## Zpr1 (Zinc finger protein ZPR1) in Drosophila melanogaster

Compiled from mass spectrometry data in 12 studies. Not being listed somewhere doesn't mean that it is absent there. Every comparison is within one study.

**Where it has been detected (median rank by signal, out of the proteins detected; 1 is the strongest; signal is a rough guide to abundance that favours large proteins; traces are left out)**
• preblastoderm embryo extract; no. 690 of 2500 (1 study)
• S2R+ cells; no. 1400 of 4200 (1 study)
• S2 cells; no. 860 of 1400 (1 study)
• S2 cells (Drosophila melanogaster with Cricket paralysis virus); no. 860 of 1400 (1 study)
• testis; no. 2300 of 5700 (1 study)
• larva; no. 2600 of 5100 (2 studies, 2500 to 2600)
• whole body; no. 2800 of 4900 (2 studies, 1900 to 3800)
• prepupa; no. 3500 of 6900 (1 study)
• head; no. 3100 of 5300 (3 studies, 540 to 3500)

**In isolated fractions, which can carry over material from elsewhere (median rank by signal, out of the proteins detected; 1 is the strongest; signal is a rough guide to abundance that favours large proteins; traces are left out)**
• L2-4 cells, cytoplasm; no. 750 of 3300 (1 study)
• L2-4 cells, membranes; no. 880 of 3900 (1 study)

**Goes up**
• P. entomophila infection (16 h) vs uninfected — dissected guts of adult female Drosophila melanogaster — 2.1-fold (n=5)